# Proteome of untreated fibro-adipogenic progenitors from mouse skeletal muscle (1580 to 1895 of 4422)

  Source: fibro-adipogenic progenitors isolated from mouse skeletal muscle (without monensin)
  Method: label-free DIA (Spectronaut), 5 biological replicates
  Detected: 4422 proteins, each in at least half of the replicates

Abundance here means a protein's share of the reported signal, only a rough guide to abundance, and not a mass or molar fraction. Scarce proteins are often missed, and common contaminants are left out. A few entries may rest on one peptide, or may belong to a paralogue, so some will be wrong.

1580. Dihydropteridine reductase (Qdpr) [Q8BVI4] [110 ppm]
1581. NADH dehydrogenase [ubiquinone] iron-sulfur protein 2, mitochondrial (Ndufs2) [Q91WD5] [110 ppm]
1582. Thioredoxin domain-containing protein 9 (Txndc9) [Q9CQ79] [110 ppm]
1583. Structural maintenance of chromosomes protein 1A (Smc1a) [Q9CU62] [110 ppm]
1584. Transmembrane protein 214 (Tmem214) [Q8BM55] [110 ppm]
1585. Pyridoxal kinase (Pdxk) [Q8K183] [110 ppm]
1586. Uridine 5'-monophosphate synthase (Umps) [P13439] [110 ppm]
1587. COP9 signalosome complex subunit 4 (Cops4) [O88544] [110 ppm]
1588. Sorting nexin-4 (Snx4) [Q91YJ2] [110 ppm]
1589. Putative RNA-binding protein Luc7-like 2 (Luc7l2) [Q7TNC4] [110 ppm]
1590. Vacuolar protein sorting-associated protein 28 homolog (Vps28) [Q9D1C8] [110 ppm]
1591. Perilipin-4 (Plin4) [O88492] [110 ppm]
1592. COP9 signalosome complex subunit 2 (Cops2) [P61202] [110 ppm]
1593. Lysophosphatidylserine lipase ABHD12 (Abhd12) [Q99LR1] [110 ppm]
1594. Peptidyl-prolyl cis-trans isomerase NIMA-interacting 1 (Pin1) [Q9QUR7] [110 ppm]
1595. Splicing factor 3A subunit 3 (Sf3a3) [Q9D554] [110 ppm]
1596. Solute carrier organic anion transporter family member 2A1 (Slco2a1) [Q9EPT5] [110 ppm]
1597. Wolframin (Wfs1) [P56695] [110 ppm]
1598. High mobility group protein B2 (Hmgb2) [P30681] [110 ppm]
1599. U6 snRNA-associated Sm-like protein LSm6 (Lsm6) [P62313] [110 ppm]
1600. Dynein light chain 1, cytoplasmic (Dynll1) [P63168] [110 ppm]
1601. Stomatin-like protein 2, mitochondrial (Stoml2) [Q99JB2] [110 ppm]
1602. Coagulation factor X (F10) [O88947] [110 ppm]
1603. High affinity copper uptake protein 1 (Slc31a1) [Q8K211] [110 ppm]
1604. Argininosuccinate lyase (Asl) [Q91YI0] [110 ppm]
1605. Peptidyl-prolyl cis-trans isomerase E (Ppie) [Q9QZH3] [110 ppm]
1606. Glucosamine-6-phosphate deaminase 2 (Gnpda2) [Q9CRC9] [110 ppm]
1607. RNA-binding protein 3 (Rbm3) [O89086] [110 ppm]
1608. Methionine-R-sulfoxide reductase B3, mitochondrial (Msrb3) [Q8BU85] [110 ppm]
1609. Zinc finger CCCH domain-containing protein 15 (Zc3h15) [Q3TIV5] [110 ppm]
1610. Catechol O-methyltransferase (Comt) [O88587] [110 ppm]
1611. Oxysterol-binding protein 1 (Osbp) [Q3B7Z2] [110 ppm]
1612. CCA tRNA nucleotidyltransferase 1, mitochondrial (Trnt1) [Q8K1J6] [110 ppm]
1613. KN motif and ankyrin repeat domain-containing protein 2 (Kank2) [Q8BX02] [110 ppm]
1614. Adipocyte plasma membrane-associated protein (Apmap) [Q9D7N9] [110 ppm]
1615. Importin-4 (Ipo4) [Q8VI75] [110 ppm]
1616. N-terminal kinase-like protein (Scyl1) [Q9EQC5] [110 ppm]
1617. Serrate RNA effector molecule homolog (Srrt) [Q99MR6] [110 ppm]
1618. Plasma membrane calcium-transporting ATPase 1 (Atp2b1) [G5E829] [100 ppm]
1619. Heat shock 70 kDa protein 13 (Hspa13) [Q8BM72] [100 ppm]
1620. Dolichol-phosphate mannosyltransferase subunit 1 (Dpm1) [O70152] [100 ppm]
1621. IST1 homolog (Ist1) [Q9CX00] [100 ppm]
1622. Peptidyl-prolyl cis-trans isomerase FKBP2 (Fkbp2) [P45878] [100 ppm]
1623. Serine/arginine-rich splicing factor 6 (Srsf6) [Q3TWW8] [100 ppm]
1624. Microtubule-associated protein 6 (Map6) [Q7TSJ2] [100 ppm]
1625. Opioid growth factor receptor (Ogfr) [Q99PG2] [100 ppm]
1626. Transcription elongation factor A protein 1 (Tcea1) [P10711] [100 ppm]
1627. Interleukin-1 receptor-like 1 (Il1rl1) [P14719] [100 ppm]
1628. Peptidyl-prolyl cis-trans isomerase F, mitochondrial (Ppif) [Q99KR7] [100 ppm]
1629. Palmitoyl-protein thioesterase ABHD10, mitochondrial (Abhd10) [Q6PE15] [100 ppm]
1630. Carbohydrate sulfotransferase 11 (Chst11) [Q9JME2] [100 ppm]
1631. Acylglycerol kinase, mitochondrial (Agk) [Q9ESW4] [100 ppm]
1632. Carbonic anhydrase 13 (Ca13) [Q9D6N1] [100 ppm]
1633. Carboxypeptidase D (Cpd) [O89001] [100 ppm]
1634. EGF-containing fibulin-like extracellular matrix protein 1 (Efemp1) [Q8BPB5] [100 ppm]
1635. Unconventional myosin-Ib (Myo1b) [P46735] [100 ppm]
1636. Ribosomal protein eL22-like 1 (Rpl22l1) [Q9D7S7] [100 ppm]
1637. Sideroflexin-1 (Sfxn1) [Q99JR1] [100 ppm]
1638. Extracellular sulfatase Sulf-2 (Sulf2) [Q8CFG0] [100 ppm]
1639. Sphingolipid delta(4)-desaturase DES1 (Degs1) [O09005] [100 ppm]
1640. RNA cytosine C(5)-methyltransferase NSUN2 (Nsun2) [Q1HFZ0] [100 ppm]
1641. Protein SON (Son) [Q9QX47] [100 ppm]
1642. ATP-binding cassette sub-family E member 1 (Abce1) [P61222] [100 ppm]
1643. Cleavage and polyadenylation specificity factor subunit 5 (Nudt21) [Q9CQF3] [100 ppm]
1644. Cytochrome c oxidase assembly factor 3 homolog, mitochondrial (Coa3) [Q9D2R6] [100 ppm]
1645. Bleomycin hydrolase (Blmh) [Q8R016] [100 ppm]
1646. Ubiquitin carboxyl-terminal hydrolase MINDY-1 (Mindy1) [Q76LS9] [100 ppm]
1647. Cytoplasmic FMR1-interacting protein 1 (Cyfip1) [Q7TMB8] [100 ppm]
1648. ATP-binding cassette sub-family F member 2 (Abcf2) [Q99LE6] [100 ppm]
1649. 28S rRNA (cytosine-C(5))-methyltransferase (Nop2) [Q922K7] [100 ppm]
1650. Protein phosphatase 1 regulatory subunit 12A (Ppp1r12a) [Q9DBR7] [100 ppm]
1651. AH receptor-interacting protein (Aip) [O08915] [100 ppm]
1652. Proline-rich AKT1 substrate 1 (Akt1s1) [Q9D1F4] [100 ppm]
1653. Ribosomal RNA processing protein 1 homolog A (Rrp1) [P56183] [100 ppm]
1654. Collagen alpha-1(XIV) chain (Col14a1) [Q80X19] [100 ppm]
1655. ATP synthase F(0) complex subunit j, mitochondrial (Atp5mj) [P56379] [100 ppm]
1656. Ubiquitin carboxyl-terminal hydrolase 4 (Usp4) [P35123] [100 ppm]
1657. DCN1-like protein 1 (Dcun1d1) [Q9QZ73] [100 ppm]
1658. Coiled-coil domain-containing protein 93 (Ccdc93) [Q7TQK5] [100 ppm]
1659. Cullin-1 (Cul1) [Q9WTX6] [100 ppm]
1660. COMM domain-containing protein 3 (Commd3) [Q63829] [100 ppm]
1661. Nucleolar protein 6 (Nol6) [Q8R5K4] [100 ppm]
1662. 3-keto-steroid reductase/17-beta-hydroxysteroid dehydrogenase 7 (Hsd17b7) [O88736] [100 ppm]
1663. Protein canopy homolog 4 (Cnpy4) [Q8BQ47] [100 ppm]
1664. ATP-dependent RNA helicase SUPV3L1, mitochondrial (Supv3l1) [Q80YD1] [100 ppm]
1665. Rho GDP-dissociation inhibitor 2 (Arhgdib) [Q61599] [100 ppm]
1666. Programmed cell death protein 10 (Pdcd10) [Q8VE70] [100 ppm]
1667. Perilipin-1 (Plin1) [Q8CGN5] [100 ppm]
1668. Glycogen phosphorylase, brain form (Pygb) [Q8CI94] [100 ppm]
1669. AP-3 complex subunit mu-1 (Ap3m1) [Q9JKC8] [100 ppm]
1670. Transmembrane protein 106B (Tmem106b) [Q80X71] [100 ppm]
1671. Osteopontin (Spp1) [P10923] [100 ppm]
1672. WW domain-binding protein 2 (Wbp2) [P97765] [100 ppm]
1673. Ribonucleoside-diphosphate reductase large subunit (Rrm1) [P07742] [100 ppm]
1674. Chromatin target of PRMT1 protein (Chtop) [Q9CY57] [100 ppm]
1675. Serine protease 23 (Prss23) [Q9D6X6] [100 ppm]
1676. Rab GTPase-binding effector protein 2 (Rabep2) [Q91WG2] [100 ppm]
1677. Large ribosomal subunit protein mL55 (Mrpl55) [Q9CZ83] [100 ppm]
1678. Cytochrome P450 20A1 (Cyp20a1) [Q8BKE6] [100 ppm]
1679. Guanine nucleotide-binding protein G(I)/G(S)/G(O) subunit gamma-5 (Gng5) [Q80SZ7] [100 ppm]
1680. Translation machinery-associated protein 7 (Tma7) [Q8K003] [100 ppm]
1681. [F-actin]-monooxygenase MICAL1 (Mical1) [Q8VDP3] [100 ppm]
1682. Talin-2 (Tln2) [Q71LX4] [100 ppm]
1683. 26S proteasome non-ATPase regulatory subunit 5 (Psmd5) [Q8BJY1] [100 ppm]
1684. COX assembly mitochondrial protein homolog (Cmc1) [Q9CPZ8] [100 ppm]
1685. Pleckstrin homology domain-containing family O member 2 (Plekho2) [Q8K124] [100 ppm]
1686. Adaptin ear-binding coat-associated protein 2 (Necap2) [Q9D1J1] [100 ppm]
1687. Secretory carrier-associated membrane protein 1 (Scamp1) [Q8K021] [100 ppm]
1688. Pre-mRNA-processing factor 40 homolog A (Prpf40a) [Q9R1C7] [100 ppm]
1689. Steroid receptor RNA activator 1 (Sra1) [Q80VJ2] [100 ppm]
1690. UV excision repair protein RAD23 homolog A (Rad23a) [P54726] [100 ppm]
1691. Heme-binding protein 1 (Hebp1) [Q9R257] [99 ppm]
1692. ER membrane protein complex subunit 1 (Emc1) [Q8C7X2] [99 ppm]
1693. Hematopoietic progenitor cell antigen CD34 (Cd34) [Q64314] [99 ppm]
1694. Myelin expression factor 2 (Myef2) [Q8C854] [99 ppm]
1695. COP9 signalosome complex subunit 6 (Cops6) [O88545] [99 ppm]
1696. N-acetylglucosamine-6-phosphate deacetylase (Amdhd2) [Q8JZV7] [99 ppm]
1697. Partner of Y14 and mago (Pym1) [Q8CHP5] [99 ppm]
1698. E3 ubiquitin-protein ligase HUWE1 (Huwe1) [Q7TMY8] [99 ppm]
1699. Cyclin-G-associated kinase (Gak) [Q99KY4] [99 ppm]
1700. Mitochondrial carnitine/acylcarnitine carrier protein (Slc25a20) [Q9Z2Z6] [99 ppm]
1701. Cytochrome c oxidase subunit 2 (Mtco2) [P00405] [99 ppm]
1702. Insulin-like growth factor 2 mRNA-binding protein 2 (Igf2bp2) [Q5SF07] [99 ppm]
1703. PAT complex subunit CCDC47 (Ccdc47) [Q9D024] [99 ppm]
1704. Ras-related protein Rab-34 (Rab34) [Q64008] [99 ppm]
1705. Charged multivesicular body protein 2a (Chmp2a) [Q9DB34] [99 ppm]
1706. Eukaryotic translation initiation factor 3 subunit M (Eif3m) [Q99JX4] [99 ppm]
1707. Sterol-4-alpha-carboxylate 3-dehydrogenase, decarboxylating (Nsdhl) [Q9R1J0] [98 ppm]
1708. Protein Hook homolog 3 (Hook3) [Q8BUK6] [98 ppm]
1709. SWI/SNF-related matrix-associated actin-dependent regulator of chromatin subfamily A member 5 (Smarca5) [Q91ZW3] [98 ppm]
1710. Peptidyl-prolyl cis-trans isomerase FKBP14 (Fkbp14) [P59024] [98 ppm]
1711. Signal peptidase complex subunit 2 (Spcs2) [Q9CYN2] [98 ppm]
1712. Protein enabled homolog (Enah) [Q03173] [98 ppm]
1713. Neurolysin, mitochondrial (Nln) [Q91YP2] [98 ppm]
1714. E3 ubiquitin-protein ligase RNF149 (Rnf149) [Q3U2C5] [98 ppm]
1715. Ras-related protein Rab-32 (Rab32) [Q9CZE3] [98 ppm]
1716. Phenylalanine--tRNA ligase alpha subunit (Farsa) [Q8C0C7] [98 ppm]
1717. Cytochrome b-c1 complex subunit Rieske, mitochondrial (Uqcrfs1) [Q9CR68] [98 ppm]
1718. Glia-derived nexin (Serpine2) [Q07235] [98 ppm]
1719. Amyloid beta precursor like protein 2 (Aplp2) [Q06335] [98 ppm]
1720. Guanine nucleotide-binding protein-like 3 (Gnl3) [Q8CI11] [98 ppm]
1721. Syntaxin-8 (Stx8) [O88983] [98 ppm]
1722. Tyrosine-protein phosphatase non-receptor type 23 (Ptpn23) [Q6PB44] [98 ppm]
1723. Axin interactor, dorsalization-associated protein (Aida) [Q8C4Q6] [98 ppm]
1724. Retinol dehydrogenase 11 (Rdh11) [Q9QYF1] [98 ppm]
1725. Receptor expression-enhancing protein 5 (Reep5) [Q60870] [97 ppm]
1726. FACT complex subunit SSRP1 (Ssrp1) [Q08943] [97 ppm]
1727. Ribosome maturation protein SBDS (Sbds) [P70122] [97 ppm]
1728. Isoamyl acetate-hydrolyzing esterase 1 homolog (Iah1) [Q9DB29] [97 ppm]
1729. Solute carrier family 2, facilitated glucose transporter member 1 (Slc2a1) [P17809] [97 ppm]
1730. Eukaryotic initiation factor 4A-III (Eif4a3) [Q91VC3] [97 ppm]
1731. RNA binding motif protein, X-linked-like-1 (Rbmxl1) [Q91VM5] [97 ppm]
1732. Neuropilin-1 (Nrp1) [P97333] [97 ppm]
1733. cAMP-dependent protein kinase type II-beta regulatory subunit (Prkar2b) [P31324] [96 ppm]
1734. La-related protein 4 (Larp4) [Q8BWW4] [96 ppm]
1735. PEST proteolytic signal-containing nuclear protein (Pcnp) [Q6P8I4] [96 ppm]
1736. Translin-associated protein X (Tsnax) [Q9QZE7] [96 ppm]
1737. Outer mitochondrial transmembrane helix translocase (Atad1) [Q9D5T0] [96 ppm]
1738. Importin-9 (Ipo9) [Q91YE6] [96 ppm]
1739. E3 ubiquitin-protein ligase RNF213 (Rnf213) [E9Q555] [96 ppm]
1740. WASH complex subunit 2 (Washc2) [Q6PGL7] [96 ppm]
1741. Glutathione S-transferase Mu 5 (Gstm5) [P48774] [96 ppm]
1742. Polyadenylate-binding protein 2 (Pabpn1) [Q8CCS6] [96 ppm]
1743. Leucine-rich repeat flightless-interacting protein 1 (Lrrfip1) [Q3UZ39] [96 ppm]
1744. MOB kinase activator 1B (Mob1b) [Q8BPB0] [95 ppm]
1745. Phosphatidylinositol 4-kinase type 2-alpha (Pi4k2a) [Q2TBE6] [95 ppm]
1746. MICOS complex subunit Mic26 (Apoo) [Q9DCZ4] [95 ppm]
1747. Testin (Tes) [P47226] [95 ppm]
1748. Transmembrane protein 176A (Tmem176a) [Q9DCS1] [95 ppm]
1749. Probable ATP-dependent RNA helicase DDX46 (Ddx46) [Q569Z5] [95 ppm]
1750. Stimulator of interferon genes protein (Sting1) [Q3TBT3] [95 ppm]
1751. KH domain-containing RNA-binding protein QKI (Qki) [Q9QYS9] [95 ppm]
1752. Signal recognition particle 19 kDa protein (Srp19) [Q9D7A6] [95 ppm]
1753. Nuclear pore complex protein Nup98-Nup96 (Nup98) [Q6PFD9] [95 ppm]
1754. Pre-B-cell leukemia transcription factor-interacting protein 1 (Pbxip1) [Q3TVI8] [95 ppm]
1755. Ragulator complex protein LAMTOR2 (Lamtor2) [Q9JHS3] [95 ppm]
1756. Palmitoyltransferase ZDHHC20 (Zdhhc20) [Q5Y5T1] [95 ppm]
1757. Serine/threonine-protein kinase WNK1 (Wnk1) [P83741] [95 ppm]
1758. Interleukin enhancer-binding factor 2 (Ilf2) [Q9CXY6] [95 ppm]
1759. Fibroblast growth factor receptor-like 1 (Fgfrl1) [Q91V87] [95 ppm, found in 3 of 5]
1760. Vesicle transport through interaction with t-SNAREs homolog 1B (Vti1b) [O88384] [94 ppm]
1761. Interferon gamma receptor 1 (Ifngr1) [P15261] [94 ppm]
1762. Signal transducing adapter molecule 1 (Stam) [P70297] [94 ppm]
1763. Transcriptional coactivator YAP1 (Yap1) [P46938] [94 ppm]
1764. Acetyl-CoA carboxylase 1 (Acaca) [Q5SWU9] [94 ppm]
1765. Extracellular matrix protein 1 (Ecm1) [Q61508] [94 ppm]
1766. Endoglin (Eng) [Q63961] [94 ppm]
1767. Glycerol-3-phosphate phosphatase (Pgp) [Q8CHP8] [94 ppm]
1768. CXXC motif containing zinc binding protein (Czib) [Q8BHG2] [94 ppm]
1769. Serine/arginine-rich splicing factor 4 (Srsf4) [Q8VE97] [94 ppm]
1770. Cytospin-A (Specc1l) [Q2KN98] [94 ppm]
1771. Dolichyl-diphosphooligosaccharide--protein glycosyltransferase subunit MAGT1 (Magt1) [Q9CQY5] [94 ppm]
1772. Mitochondrial import inner membrane translocase subunit TIM44 (Timm44) [O35857] [94 ppm]
1773. Integrin beta-3 (Itgb3) [O54890] [94 ppm]
1774. Syntaxin-binding protein 1 (Stxbp1) [O08599] [94 ppm]
1775. Transmembrane protein 115 (Tmem115) [Q9WUH1] [94 ppm]
1776. FACT complex subunit SPT16 (Supt16h) [Q920B9] [94 ppm]
1777. Prefoldin subunit 1 (Pfdn1) [Q9CWM4] [93 ppm]
1778. Integrin beta-5 (Itgb5) [O70309] [93 ppm]
1779. Complex I assembly factor ACAD9, mitochondrial (Acad9) [Q8JZN5] [93 ppm]
1780. Delta(14)-sterol reductase LBR (Lbr) [Q3U9G9] [93 ppm]
1781. Serine/threonine-protein phosphatase 2A 56 kDa regulatory subunit epsilon isoform (Ppp2r5e) [Q61151] [93 ppm]
1782. Mannose-1-phosphate guanylyltransferase regulatory subunit alpha (Gmppa) [Q922H4] [93 ppm]
1783. Annexin A11 (Anxa11) [P97384] [93 ppm]
1784. Dihydrofolate reductase (Dhfr) [P00375] [93 ppm]
1785. E3 ubiquitin-protein ligase RBX1 (Rbx1) [P62878] [93 ppm]
1786. Tubulin-specific chaperone C (Tbcc) [Q8VCN9] [93 ppm]
1787. Hepatocyte growth factor-regulated tyrosine kinase substrate (Hgs) [Q99LI8] [93 ppm]
1788. Cytoskeleton-associated protein 5 (Ckap5) [A2AGT5] [93 ppm]
1789. Choline transporter-like protein 2 (Slc44a2) [Q8BY89] [93 ppm]
1790. Transforming growth factor beta receptor type 3 (Tgfbr3) [O88393] [92 ppm]
1791. Protein arginine N-methyltransferase 1 (Prmt1) [Q9JIF0] [92 ppm]
1792. Cytosolic phospholipase A2 (Pla2g4a) [P47713] [92 ppm]
1793. U5 small nuclear ribonucleoprotein 200 kDa helicase (Snrnp200) [Q6P4T2] [92 ppm]
1794. Heme oxygenase 2 (Hmox2) [O70252] [92 ppm]
1795. Splicing factor 3B subunit 3 (Sf3b3) [Q921M3] [92 ppm]
1796. Alpha-centractin (Actr1a) [P61164] [92 ppm]
1797. Immunoglobulin superfamily containing leucine-rich repeat protein (Islr) [Q6GU68] [92 ppm]
1798. Nucleolar protein 3 (Nol3) [Q9D1X0] [92 ppm]
1799. Ras GTPase-activating-like protein IQGAP2 (Iqgap2) [Q3UQ44] [92 ppm]
1800. Ran-binding protein 3 (Ranbp3) [Q9CT10] [92 ppm]
1801. Ribonucleoside-diphosphate reductase subunit M2 (Rrm2) [P11157] [92 ppm]
1802. Retinol-binding protein 1 (Rbp1) [Q00915] [92 ppm]
1803. Tyrosine-protein phosphatase non-receptor type 1 (Ptpn1) [P35821] [92 ppm]
1804. Dolichyl-diphosphooligosaccharide--protein glycosyltransferase subunit STT3B (Stt3b) [Q3TDQ1] [91 ppm]
1805. GTPase KRas (Kras) [P32883] [91 ppm]
1806. VPS35 endosomal protein-sorting factor-like (Vps35l) [Q8BWQ6] [91 ppm]
1807. BUB3-interacting and GLEBS motif-containing protein ZNF207 (Znf207) [Q9JMD0] [91 ppm]
1808. U6 snRNA-associated Sm-like protein LSm7 (Lsm7) [Q9CQQ8] [91 ppm]
1809. PRA1 family protein 2 (Praf2) [Q9JIG8] [91 ppm]
1810. CD166 antigen (Alcam) [Q61490] [91 ppm]
1811. Arginine and glutamate-rich protein 1 (Arglu1) [Q3UL36] [91 ppm]
1812. Selenide, water dikinase 1 (Sephs1) [Q8BH69] [91 ppm]
1813. Transcription elongation regulator 1 (Tcerg1) [Q8CGF7] [91 ppm]
1814. Amine oxidase [flavin-containing] B (Maob) [Q8BW75] [91 ppm]
1815. Nuclear pore complex protein Nup93 (Nup93) [Q8BJ71] [91 ppm]
1816. Polypyrimidine tract-binding protein 3 (Ptbp3) [Q8BHD7] [91 ppm]
1817. Insulin-like growth factor 2 (Igf2) [P09535] [90 ppm]
1818. GTP:AMP phosphotransferase AK3, mitochondrial (Ak3) [Q9WTP7] [90 ppm]
1819. Dual specificity mitogen-activated protein kinase kinase 2 (Map2k2) [Q63932] [90 ppm]
1820. Golgi phosphoprotein 3 (Golph3) [Q9CRA5] [90 ppm]
1821. GDP-fucose protein O-fucosyltransferase 1 (Pofut1) [Q91ZW2] [90 ppm]
1822. Tyrosine-protein phosphatase non-receptor type 11 (Ptpn11) [P35235] [90 ppm]
1823. Monocarboxylate transporter 1 (Slc16a1) [P53986] [90 ppm]
1824. Transmembrane 9 superfamily member 4 (Tm9sf4) [Q8BH24] [90 ppm]
1825. Supervillin (Svil) [Q8K4L3] [90 ppm]
1826. Nuclear pore complex protein Nup88 (Nup88) [Q8CEC0] [90 ppm]
1827. ATP-dependent Clp protease proteolytic subunit, mitochondrial (Clpp) [O88696] [90 ppm]
1828. CDGSH iron-sulfur domain-containing protein 2 (Cisd2) [Q9CQB5] [90 ppm]
1829. Lanosterol synthase (Lss) [Q8BLN5] [89 ppm]
1830. Neprilysin (Mme) [Q61391] [89 ppm]
1831. BAG family molecular chaperone regulator 1 (Bag1) [Q60739] [89 ppm]
1832. NADH dehydrogenase [ubiquinone] 1 beta subcomplex subunit 8, mitochondrial (Ndufb8) [Q9D6J5] [89 ppm]
1833. Protein phosphatase 1B (Ppm1b) [P36993] [89 ppm]
1834. Epidermal growth factor receptor substrate 15-like 1 (Eps15l1) [Q60902] [89 ppm]
1835. Long-chain-fatty-acid--CoA ligase 1 (Acsl1) [P41216] [89 ppm]
1836. Thimet oligopeptidase (Thop1) [Q8C1A5] [89 ppm]
1837. Alpha-crystallin B chain (Cryab) [P23927] [89 ppm]
1838. Pre-mRNA-processing factor 6 (Prpf6) [Q91YR7] [89 ppm]
1839. HCLS1-binding protein 3 (Hs1bp3) [Q3TC93] [88 ppm]
1840. Geranylgeranyl transferase type-2 subunit beta (Rabggtb) [P53612] [88 ppm]
1841. Ras-related protein Ral-A (Rala) [P63321] [88 ppm]
1842. Protocadherin gamma-A4 (Pcdhga4) [Q91XY4] [88 ppm]
1843. Mevalonate kinase (Mvk) [Q9R008] [88 ppm]
1844. Dehydrogenase/reductase SDR family member 4 (Dhrs4) [Q99LB2] [88 ppm]
1845. Guanine nucleotide-binding protein G(i) subunit alpha-3 (Gnai3) [Q9DC51] [88 ppm]
1846. Protein phosphatase inhibitor 2 (Ppp1r2) [Q9DCL8] [88 ppm]
1847. Pleckstrin homology-like domain family B member 1 (Phldb1) [Q6PDH0] [88 ppm]
1848. CD109 antigen (Cd109) [Q8R422] [88 ppm]
1849. Ubiquitin-conjugating enzyme E2 S (Ube2s) [Q921J4] [88 ppm, found in 3 of 5]
1850. Iron-sulfur cluster assembly enzyme ISCU (Iscu) [Q9D7P6] [88 ppm]
1851. Golgin subfamily A member 3 (Golga3) [P55937] [88 ppm]
1852. Protein CIP2A (Cip2a) [Q8BWY9] [88 ppm]
1853. Importin-7 (Ipo7) [Q9EPL8] [88 ppm]
1854. U5 small nuclear ribonucleoprotein 40 kDa protein (Snrnp40) [Q6PE01] [87 ppm]
1855. DnaJ homolog subfamily C member 11 (Dnajc11) [Q5U458] [87 ppm]
1856. BRISC and BRCA1-A complex member 2 (Babam2) [Q8K3W0] [87 ppm]
1857. Disabled homolog 2 (Dab2) [P98078] [87 ppm]
1858. Proteasome activator complex subunit 3 (Psme3) [P61290] [87 ppm]
1859. Ras-related protein Rap-2c (Rap2c) [Q8BU31] [87 ppm]
1860. AP-1 complex subunit mu-1 (Ap1m1) [P35585] [87 ppm]
1861. Protein LSM14 homolog A (Lsm14a) [Q8K2F8] [87 ppm]
1862. Splicing factor 3B subunit 6 (Sf3b6) [P59708] [87 ppm]
1863. THUMP domain-containing protein 1 (Thumpd1) [Q99J36] [87 ppm]
1864. Coiled-coil domain-containing protein 6 (Ccdc6) [D3YZP9] [87 ppm]
1865. N-alpha-acetyltransferase 25, NatB auxiliary subunit (Naa25) [Q8BWZ3] [87 ppm]
1866. Immunoglobulin-binding protein 1 (Igbp1) [Q61249] [87 ppm]
1867. Prolyl 3-hydroxylase 3 (P3h3) [Q8CG70] [87 ppm]
1868. Transport and Golgi organization protein 1 homolog (Mia3) [Q8BI84] [87 ppm]
1869. Acylphosphatase-2 (Acyp2) [P56375] [86 ppm]
1870. DnaJ homolog subfamily B member 1 (Dnajb1) [Q9QYJ3] [86 ppm]
1871. Replication factor C subunit 4 (Rfc4) [Q99J62] [86 ppm]
1872. Protein RCC2 (Rcc2) [Q8BK67] [86 ppm]
1873. Ubiquitin-like modifier-activating enzyme 5 (Uba5) [Q8VE47] [86 ppm]
1874. Ras GTPase-activating protein 3 (Rasa3) [Q60790] [86 ppm]
1875. Platelet-activating factor acetylhydrolase IB subunit alpha1 (Pafah1b3) [Q61205] [86 ppm]
1876. Chromobox protein homolog 5 (Cbx5) [Q61686] [86 ppm]
1877. Kelch-like ECH-associated protein 1 (Keap1) [Q9Z2X8] [86 ppm, found in 4 of 5]
1878. Proteoglycan 4 (Prg4) [Q9JM99] [86 ppm]
1879. Small nuclear ribonucleoprotein Sm D1 (Snrpd1) [P62315] [86 ppm]
1880. Protocadherin Fat 3 (Fat3) [Q8BNA6] [86 ppm]
1881. Sorting nexin-17 (Snx17) [Q8BVL3] [86 ppm]
1882. Galectin-related protein (Lgalsl) [Q8VED9] [86 ppm]
1883. Isocitrate dehydrogenase [NAD] subunit gamma 1, mitochondrial (Idh3g) [P70404] [85 ppm]
1884. Ubiquitin carboxyl-terminal hydrolase 47 (Usp47) [Q8BY87] [85 ppm]
1885. DnaJ homolog subfamily B member 4 (Dnajb4) [Q9D832] [85 ppm]
1886. Liprin-beta-1 (Ppfibp1) [Q8C8U0] [85 ppm]
1887. Death-associated protein 1 (Dap) [Q91XC8] [85 ppm]
1888. Myosin phosphatase Rho-interacting protein (Mprip) [P97434] [85 ppm]
1889. Ataxin-10 (Atxn10) [P28658] [85 ppm]
1890. Ubiquitin recognition factor in ER-associated degradation protein 1 (Ufd1) [P70362] [84 ppm]
1891. MKI67 FHA domain-interacting nucleolar phosphoprotein (Nifk) [Q91VE6] [84 ppm]
1892. COP9 signalosome complex subunit 7a (Cops7a) [Q9CZ04] [84 ppm]
1893. SLAIN motif-containing protein 2 (Slain2) [Q8CI08] [84 ppm]
1894. N-acetyl-D-glucosamine kinase (Nagk) [Q9QZ08] [84 ppm]
1895. CAP-Gly domain-containing linker protein 1 (Clip1) [Q922J3] [84 ppm]